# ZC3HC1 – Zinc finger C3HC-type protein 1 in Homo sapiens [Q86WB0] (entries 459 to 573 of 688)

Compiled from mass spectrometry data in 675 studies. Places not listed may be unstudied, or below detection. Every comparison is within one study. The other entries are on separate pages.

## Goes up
  human 22Rv1 prostate cancer cells vs human RWPE-1 benign prostate epithelial cells | 22Rv1 prostate cancer cells vs benign RWPE-1 cells, both in MEM | 1.7-fold (n=3)
  cultured human cells (FamB set) | Torin plus ATR inhibitor vs Torin alone | 1.3-fold (n=4)
  human DLD-1 colorectal cancer cells | WEHI-092 (10 µM, 6 h) vs DMSO | 1.5-fold (n=5)
  human DLD-1 colorectal adenocarcinoma cells | WEHI-092 (6 h) vs DMSO | 1.5-fold (n=5)
  crude chromatin fraction of human HEK293 cells | heat shock vs control | 2.6-fold (n=3)
  crude chromatin fraction of human HEK293 cells | heat shock followed by recovery vs control | 1.8-fold (n=3)
  human HEK293 cells | MRPS27 knockout vs wild type | 1.8-fold (n=4)
  human HEK293 cells | COX6B1 knockout vs wild type | 1.5-fold (n=3)
  human HEK293T cells | MLN4924 vs DMSO in complete medium | 2.1-fold (n=4)
  human HEK293T cells | MLN4924 vs DMSO in cysteine-free medium | 1.8-fold (n=4)
  human induced pluripotent stem cells 201B7 vs human dermal fibroblasts HDF1388 in culture | iPSC 201B7 vs parental dermal fibroblasts | 2.2-fold (n=3)
  human K562 cells | 10-fold excess cysteine vs complete medium (24 h) | 1.5-fold (n=4)
  immortalized human KM155C25 skeletal muscle satellite cells | differentiation day 1 (24 h) vs proliferating myoblasts (day -1) | 1.5-fold (n=3)
  immortalized human KM155C25 skeletal muscle satellite cells | differentiation day 2 (48 h) vs proliferating myoblasts (day -1) | 1.4-fold (n=3)
  liver tissue from patients with hepatocellular carcinoma | hepatocellular carcinoma tumor vs adjacent non-tumor tissue | 2.2-fold (n=124)
  human LNCaP prostate cancer cells vs human RWPE-1 benign prostate epithelial cells | LNCaP prostate cancer cells vs benign RWPE-1 cells, both in MEM | 2-fold (n=3)
  human LNCaP cells | compound T (48 h) vs DMSO | 1.6-fold (n=3)
  human MCF7 breast cancer cells | STARD7 shRNA knockdown vs control shRNA | 1.6-fold (n=3)
  human MDA-MB-231 triple-negative breast cancer cells | radioresistant vs parental (radiosensitive) | 2.8-fold (n=3)
  human PC3 prostate cancer cells vs human RWPE-1 benign prostate epithelial cells | PC3 prostate cancer cells vs benign RWPE-1 cells, both in MEM | 1.5-fold (n=3)

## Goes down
  human 22Rv1 prostate cancer cells | PeS-9 (4 µM, 4 h) vs DMSO vehicle | 2.2-fold (n=3)
  human ASC/TERT1 adipose-derived mesenchymal stem cells carrying an empty vector | osteogenic induction for 14 days vs growth medium (day 0), mock control cells | 1.9-fold (n=3)
  human ASC/TERT1 adipose-derived mesenchymal stem cells carrying a control shRNA vector | osteogenic induction for 14 days vs growth medium (day 0), control shRNA cells | 1.5-fold (n=3)
  primary normal human bronchial epithelial cells (NHBE) grown in culture | DZNep vs vehicle, mock-infected | 1.7-fold (n=6)
  human BxPC-3 pancreatic ductal adenocarcinoma cells | RS-35d (20 µM, 24 h) vs DMSO vehicle | 1.6-fold (n=3)
  human DU145 prostate cancer cells | menadione vs untreated | 2.1-fold (n=4)
  human HEK293T cells | CerS6-Flag transfection vs empty vector | 1.6-fold (n=4)
  human HMC3 microglial cells | narciclasine (24 h) vs DMSO | 1.6-fold (n=3)
  human Huh7.5 hepatoma cells transduced with lentivirus | dengue virus 2 infection vs mock, in empty-vector control cells | 1.6-fold (n=5)
  human iPSC-derived cells carrying doxycycline-inducible NGN2, cultured feeder-free | day 7 of neuronal induction vs undifferentiated iPSCs | 1.5-fold (n=3)
  human iPSC-derived cardiomyocytes | day 60 vs day 5 of maturation, wild type | 4.5-fold (n=3)
  human iPSC-derived cardiomyocytes | day 60 vs day 5 of maturation, cTnC D65A mutant | 2.7-fold (n=3)
  human KOLF2.1J iPSCs differentiated into neurons in culture | day 10 of neuronal differentiation vs undifferentiated iPSCs | 1.8-fold (n=5)
  human KOLF2.1J iPSCs differentiated into neurons in culture | day 14 of neuronal differentiation vs undifferentiated iPSCs | 2.3-fold (n=5)
  human KOLF2.1J iPSCs differentiated into neurons in culture | day 21 of neuronal differentiation vs undifferentiated iPSCs | 2.5-fold (n=5)
  human KOLF2.1J iPSCs differentiated into neurons in culture | day 28 of neuronal differentiation vs undifferentiated iPSCs | 3.2-fold (n=5)
  human Ff-I01 iPSCs differentiated into hepatocyte-like cells in 2D culture | day 17 of differentiation vs day 0 iPSCs | 1.7-fold (n=2)
  human Ff-I01 iPSCs differentiated into hepatocyte-like cells in 2D culture | day 21 of differentiation vs day 0 iPSCs | 2.3-fold (n=3)
  NP-40-soluble proteins of human K562 cells | heat shock (3 h recovery) vs mock shock | 1.3-fold (n=3)
  human MCF7 breast cancer cells | tamoxifen-resistant (TAMR) vs parental, both serum-starved and unstimulated | 1.6-fold (n=3)
  human MCF7 breast cancer cells | tamoxifen-resistant (TAMR) cells with 4-hydroxytamoxifen vs parental cells in normal medium | 1.7-fold (n=3)
  human MDA-MB-435 cells | CPYPP (10 µM, 24 h) vs untreated | 3-fold (n=2)
  human MO3.13 oligodendroglial cell line | PMA vs untreated | 1.6-fold (n=3)
  primary human hepatocytes in culture | diclofenac (6 h) vs untreated | 1.5-fold (n=3)
  patient-derived organoids from metastatic prostate cancer (line B110L) | olaparib plus abiraterone vs olaparib alone (24 h) | 1.6-fold (n=2)
  human ReNcell neural stem cells differentiated into neurons | day 18 vs day 0 of neuronal induction, 2D culture | 1.7-fold (n=2)
  chromatin fraction of human U2OS cells | H2O2 (20 min) vs untreated | 3.5-fold (n=4)
  human WI-38 fibroblast cells | aging vs control | 1.8-fold

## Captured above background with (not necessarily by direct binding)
  RIME pull-downs from human 42D enzalutamide-resistant prostate cancer cells | ARNTL pull-down vs IgG, enzalutamide-resistant 42D cells | 13-fold (n=4)
  anti-HA pull-downs from human cultured cells arrested in mitosis with nocodazole and treated with BI-2536 | PLK1-3HA pull-down vs control pull-down | 29-fold (n=6)
  RIME pull-downs from human LNCaP prostate cancer cells | ARNTL pull-down vs IgG, cells treated with enzalutamide for 48 h | 6.9-fold (n=4)
  streptavidin pull-downs of biotinylated proteins from human MRC-5/hTERT lung fibroblasts expressing TurboID fusions | IRF9-TurboID vs TurboID-GFP, both with IFN-α2 for 20 min | quantified only in IRF9 20 min (n=3)
  nuclear extract pull-downs from human MV4-11 cells expressing doxycycline-induced Menin-GFP | Menin-GFP pull-down vs control agarose beads, VTP-50469 treated cells | quantified only in VTP Menin-GFP (n=3)
  streptavidin pull-downs from human cells with doxycycline-induced NRAS Q61R expression after 14 days of senescence induction | 673A-MA probe pull-down vs DMSO no-probe control | quantified only in 673A-MA probe (n=4)

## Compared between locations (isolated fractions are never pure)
  Homo sapiens CD4+ T cells | nucleus vs cytosol, resting cells | 7.2-fold higher (n=3)
  Homo sapiens cultured cells | nucleus vs cytoplasm in mock-infected cells | 3.4-fold higher (n=4)
  Homo sapiens | foreskin fibroblasts vs H9 embryonic stem cells | 1.3-fold lower (n=3)
  Homo sapiens foreskin fibroblasts | nuclear vs cytoplasmic fraction, mock-infected | 27-fold higher (n=3)
  Homo sapiens HEK293F cells | nuclear fraction vs cytoplasmic fraction | 8.3-fold higher (n=4)
  human HEK293T cells expressing cleavable epitope-tagged SEC61b | microsomes vs cell lysate | 1.8-fold lower (n=3)
  Homo sapiens | HT-29 cells vs iPSCs | 1.5-fold lower (n=3)
  Homo sapiens | HUVECs vs iPSCs | 3-fold lower (n=3)
  Homo sapiens iPSC-derived cortical neurons | neurites vs somata, wild-type ZNF804A | 2.8-fold lower (n=5)
  Homo sapiens | KURAMOCHI vs NIHOVCAR3 cells | 1.5-fold higher (n=6)
  Homo sapiens | KURAMOCHI vs CAOV3 cells | 1.9-fold higher (n=6)
  Homo sapiens | liver sinusoidal endothelial cells vs hepatocytes | 3.5-fold higher (n=3)
  human neural stem cells | nucleus vs cytosol | 1.8-fold higher (n=4)
  Homo sapiens | RKO cells vs iPSCs | 1.6-fold lower (n=3)

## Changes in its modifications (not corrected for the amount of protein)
  K31 acetylation (Q86WB0): human HAP1 cells | HDAC3 knockout with catalytically inactive HDAC3 vs wild type | 1.4-fold higher (n=3)
  S24 phosphorylation (Q86WB0): human 5637 bladder cancer cells | hypoxia and glucose deprivation vs normoxia and glucose-replete | 2.7-fold lower (n=3)
  S24 phosphorylation (Q86WB0): human NCI-H358 lung cancer cells | MRTX1257 (24 h) vs DMSO | 1.5-fold lower (n=4)
  S24 phosphorylation (Q86WB0): human MIA PaCa-2 pancreatic cancer cells | MRTX1257 (24 h) vs DMSO | 1.5-fold lower (n=4)
  S24 phosphorylation (Q86WB0): human OVCAR5 ovarian cancer cells | cisplatin for 24 h vs untreated, V5 control cells | quantified only in V5 cisplatin 24h (n=4)
  S24 phosphorylation (Q86WB0): human OVCAR5 ovarian cancer cells | cisplatin for 24 h vs untreated, V5-CT45 cells | quantified only in CT45 cisplatin 24h (n=4)
  S24 phosphorylation (Q86WB0): human PANC-1 pancreatic carcinoma cells | vvDD-IL2 vaccinia virus infection vs mock | 1.3-fold lower (n=4)
  S24 phosphorylation (Q86WB0): human retinal pigment epithelial cells | okadaic acid vs untreated | 1.4-fold lower (n=3)
  S24 phosphorylation (Q86WB0): human RPE-1 retinal pigment epithelial cells | DYRK1A(WT)-SFB overexpression vs parental | 2.2-fold lower (n=4)
  S24 phosphorylation (Q86WB0): human RPE-1 retinal pigment epithelial cells | kinase-dead DYRK1A(K188R)-SFB vs wild-type DYRK1A-SFB overexpression | 2.5-fold higher (n=4)
  S24 phosphorylation (Q86WB0): human SW837 colorectal cancer cells | MRTX1257 (24 h) vs DMSO | 1.5-fold lower (n=4)
  S303 phosphorylation (Q86WB0): human SU-DHL-4 cells | additional 10% serum (10 min) vs untreated | 13-fold higher (n=4)
  S321 phosphorylation (Q86WB0): human cardiac myocytes (HCM) in culture | 10% serum (10 min) vs untreated | 2.8-fold higher (n=4)
  S321 phosphorylation (Q86WB0): FACS-sorted erythroid cells from in vitro differentiation of human CD34+ hematopoietic stem and progenitor cells | orthochromatic stage vs polychromatophilic stage | 2.3-fold lower (n=4)
  S321 phosphorylation (Q86WB0): human NCI-H358 lung cancer cells | MRTX1257 (24 h) vs DMSO | 1.9-fold lower (n=4)
  S321 phosphorylation (Q86WB0): human MIA PaCa-2 pancreatic cancer cells | MRTX1257 (24 h) vs DMSO | 1.8-fold lower (n=4)
  S321 phosphorylation (Q86WB0): human PANC-1 pancreatic carcinoma cells | vvDD-IL2 vaccinia virus infection vs mock | 1.3-fold lower (n=4)
  S321 phosphorylation (Q86WB0): human retinal pigment epithelial cells | USP7 inhibitor (2 h) vs untreated | 1.4-fold lower (n=3)
  S321 phosphorylation (Q86WB0): human retinal pigment epithelial cells | USP7 inhibitor (4 h) vs untreated | 1.5-fold lower (n=2)
  S321 phosphorylation (Q86WB0): human RPE1 epithelial cells | DYRK1B-SFB overexpression (doxycycline, 36 h) vs DYRK1B control line | 1.5-fold lower (n=2)
  S321 phosphorylation (Q86WB0): human RPE-1 retinal pigment epithelial cells | DYRK1A(WT)-SFB overexpression vs parental | 2.1-fold lower (n=4)
  S321 phosphorylation (Q86WB0): human RPE-1 retinal pigment epithelial cells | kinase-dead DYRK1A(K188R)-SFB vs wild-type DYRK1A-SFB overexpression | 2.1-fold higher (n=4)
  S321 phosphorylation (Q86WB0): human skin-derived mast cells cultured from skin | SCF (8 min) vs untreated | 6.8-fold higher (n=3)
  S321 phosphorylation (Q86WB0): human skin-derived mast cells cultured from skin | SCF (30 min) vs untreated | 8.4-fold higher (n=3)
  S321 phosphorylation (Q86WB0): human skin-derived mast cells cultured from foreskin tissue | SCF (8 min) vs untreated | 6.8-fold higher (n=3)
  S321 phosphorylation (Q86WB0): human skin-derived mast cells cultured from foreskin tissue | SCF (30 min) vs untreated | 8.4-fold higher (n=3)
  S321 phosphorylation (Q86WB0): human SW837 colorectal cancer cells | MRTX1257 (24 h) vs DMSO | 1.5-fold lower (n=4)
  S329 phosphorylation (Q86WB0): human HaCaT cells | 10% serum (10 min) vs untreated | 22-fold higher (n=4)
  S329 phosphorylation (Q86WB0): human MIA PaCa-2 pancreatic cancer cells | MRTX1257 (24 h) vs DMSO | 3.6-fold higher (n=4)
  S329 phosphorylation (Q86WB0): human SW-480 colorectal adenocarcinoma cells | LB-100 (4 µM, 12 h) vs untreated | 2.5-fold higher (n=4)
  S329 phosphorylation (Q86WB0): human U937 cells (control clones) | TNF (3 h) vs DMSO vehicle | 3.4-fold higher (n=7)
  S329 phosphorylation (Q86WB0): human U937 cells (control clones) | TNF plus Smac mimetic plus IDN-6556 vs TNF plus Smac mimetic (3 h) | 2.9-fold lower (n=7)
  S335 phosphorylation (Q86WB0): FACS-sorted erythroid cells from in vitro differentiation of human CD34+ hematopoietic stem and progenitor cells | orthochromatic stage vs polychromatophilic stage | 2.5-fold lower (n=4)
  S335 phosphorylation (Q86WB0): human NCI-H358 lung cancer cells | MRTX1257 (24 h) vs DMSO | 1.9-fold lower (n=4)
  S335 phosphorylation (Q86WB0): human HCT116 cells | Salmonella infection (30 min) vs uninfected | 1.6-fold higher (n=3)
  S335 phosphorylation (Q86WB0): human HCT116 cells | Salmonella infection (2 h) vs uninfected | 1.6-fold higher (n=3)
  S335 phosphorylation (Q86WB0): human Jurkat T cells | activation for 15 min vs unstimulated | 1.7-fold higher (n=3)
  S335 phosphorylation (Q86WB0): human Jurkat T cells | activation for 6 h vs unstimulated | 2.8-fold higher (n=3)
  S335 phosphorylation (Q86WB0): human Jurkat T cells | activation for 18 h vs unstimulated | 1.8-fold higher (n=3)
  S335 phosphorylation (Q86WB0): human MIA PaCa-2 pancreatic cancer cells | MRTX1257 (24 h) vs DMSO | 1.7-fold lower (n=4)
  S335 phosphorylation (Q86WB0): human retinal pigment epithelial cells | USP7 inhibitor (4 h) vs untreated | 1.5-fold lower (n=2)
  S335 phosphorylation (Q86WB0): human retinal pigment epithelial cells | okadaic acid vs untreated | 1.4-fold lower (n=3)
  S335 phosphorylation (Q86WB0): human RPE1 epithelial cells | DYRK1B-SFB overexpression (doxycycline, 36 h) vs DYRK1B control line | 1.8-fold lower (n=2)
  S335 phosphorylation (Q86WB0): human RPE-1 retinal pigment epithelial cells | DYRK1A(WT)-SFB overexpression vs parental | 1.8-fold lower (n=4)
  S335 phosphorylation (Q86WB0): human RPE-1 retinal pigment epithelial cells | kinase-dead DYRK1A(K188R)-SFB vs wild-type DYRK1A-SFB overexpression | 1.6-fold higher (n=4)
  S335 phosphorylation (Q86WB0): human pluripotent stem cells differentiating into cerebral organoids | 4 days vs 0 min of differentiation | 1.4-fold lower (n=4)
  S335 phosphorylation (Q86WB0): human pluripotent stem cells differentiating into cerebral organoids | 8 days vs 0 min of differentiation | 1.6-fold lower (n=4)